## PE P-20:0_20:4

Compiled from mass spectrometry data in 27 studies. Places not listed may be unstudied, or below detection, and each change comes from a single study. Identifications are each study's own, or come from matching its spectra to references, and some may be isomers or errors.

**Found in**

liver (Mus musculus); 3 studies
blood plasma (Mus musculus); 3 studies
heart (Mus musculus); 2 studies
ear skin (Mus musculus); 2 studies
blood plasma (Canis lupus familiaris); 1 study
17CM98 cells (Canis lupus familiaris); 1 study
Abram cells (Canis lupus familiaris); 1 study
Angus cells (Canis lupus familiaris); 1 study
Bliley cells (Canis lupus familiaris); 1 study
C2 cells (Canis lupus familiaris); 1 study
CML10C2 cells (Canis lupus familiaris); 1 study
CML6M cells (Canis lupus familiaris); 1 study
CMT12 cells (Canis lupus familiaris); 1 study
CMT27 cells (Canis lupus familiaris); 1 study
CTAC cells (Canis lupus familiaris); 1 study
Cindy-HSA cells (Canis lupus familiaris); 1 study
D17 cells (Canis lupus familiaris); 1 study
DH82 cells (Canis lupus familiaris); 1 study
Den-HSA cells (Canis lupus familiaris); 1 study
Gracie cells (Canis lupus familiaris); 1 study
HMPOS cells (Canis lupus familiaris); 1 study
Jones cells (Canis lupus familiaris); 1 study
Kinsey cells (Canis lupus familiaris); 1 study
McKinley cells (Canis lupus familiaris); 1 study
Nike cells (Canis lupus familiaris); 1 study
OS24 cells (Canis lupus familiaris); 1 study
OSA8 cells (Canis lupus familiaris); 1 study
PARKS cells (Canis lupus familiaris); 1 study
SB cells (Canis lupus familiaris); 1 study
STSA-1 cells (Canis lupus familiaris); 1 study
Tyler1 cells (Canis lupus familiaris); 1 study
Tyler2 cells (Canis lupus familiaris); 1 study
Yamane cells (Canis lupus familiaris); 1 study
dried blood spots (Homo sapiens); 1 study
blood serum (Homo sapiens); 1 study
subcutaneous adipose tissue (Homo sapiens); 1 study
visceral adipose tissue (Homo sapiens); 1 study
blood plasma (Homo sapiens); 1 study
HCT116 spheroids (Homo sapiens); 1 study
HT-29 spheroids (Homo sapiens); 1 study
aortic valve (Homo sapiens); 1 study
U2OS cells (Homo sapiens); 1 study
MIA PaCa-2 cells (Homo sapiens); 1 study
Hep3B cells (Homo sapiens); 1 study
HT-1080 cells (Homo sapiens); 1 study
adrenal gland (Mus musculus); 1 study
brain (Mus musculus); 1 study
brown adipose tissue (Mus musculus); 1 study
kidney (Mus musculus); 1 study
small intestine (Mus musculus); 1 study
blood serum (Mus musculus); 1 study
heart ventricle (Mus musculus); 1 study
liver tumor (Mus musculus); 1 study
mPDAC1 cells (Mus musculus); 1 study
pancreatic cancer cells (Mus musculus); 1 study
bone marrow-derived macrophages (Mus musculus); 1 study
blood serum (Rattus norvegicus); 1 study
heart (Rattus norvegicus); 1 study
kidney (Rattus norvegicus); 1 study

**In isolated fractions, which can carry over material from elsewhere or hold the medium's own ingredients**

skeletal muscle, mitochondria (Homo sapiens); 1 study
heart, mitochondria (Mus musculus); 1 study
kidney cortex, mitochondria (Rattus norvegicus); 1 study

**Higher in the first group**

dnPI3K transgene (homozygous) vs non-transgenic, females, in atria of approximately 20-week-old female FVB/N mice: 1.9× (n=10)
dnPI3K transgene (homozygous) vs non-transgenic, males, in atria of approximately 20-week-old male FVB/N mice: 2× (n=7)
Spade vs wild type at 10 weeks, in ear skin of mice at 10 weeks of age: 1.7× (n=3)

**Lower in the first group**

alkylglycerol diet vs standard chow, in dilated cardiomyopathy, in blood plasma of 26-week-old female mice: 3.6× (n=7)
alkylglycerol diet vs standard chow, in non-transgenic mice, in blood plasma of 26-week-old female mice: 4.5× (n=11)
alkylglycerol diet vs standard chow, in dilated cardiomyopathy, in blood plasma of 26-week-old male mice: 2.7× (n=8)
Fads2 knockout vs wild type, in brain of 8-10 week old male C57BL/6J mice: 2.2× (n=3)
Fads2 knockout vs wild type, in brown adipose tissue of 8-10 week old male C57BL/6J mice: 2.9× (n=3)
Fads2 knockout vs wild type, in ear skin of 8-10 week old male C57BL/6J mice: 2.9× (n=3)
alkylglycerol diet vs standard chow, in dilated cardiomyopathy, in ventricles of 26-week-old female mice: 2× (n=7)
alkylglycerol diet vs standard chow, in non-transgenic mice, in ventricles of 26-week-old female mice: 2.8× (n=11)
alkylglycerol diet vs standard chow, in dilated cardiomyopathy, in ventricles of 26-week-old male mice: 2.4× (n=8)
alkylglycerol diet vs standard chow, in non-transgenic mice, in ventricles of 26-week-old male mice: 2.7× (n=7)
Fads2 knockout vs wild type, in kidney of 8-10 week old male C57BL/6J mice: 3.4× (n=3)
Fads2 knockout vs wild type, in liver of 8-10 week old male C57BL/6J mice: 6× (n=3)
arginine supplementation (1.149 mM) vs none, in TIFM with lipid-replete serum, in KrasG12D; Trp53-null mouse pancreatic ductal adenocarcinoma cells (mPDAC1) cultured in TIFM supplemented with 1.149 mM arginine vs KrasG12D; Trp53-null mouse pancreatic ductal adenocarcinoma cells (mPDAC1) cultured in TIFM: 1.7× (n=3)
Fads2 knockout vs wild type, in small intestine of 8-10 week old male C57BL/6J mice: 6.8× (n=3)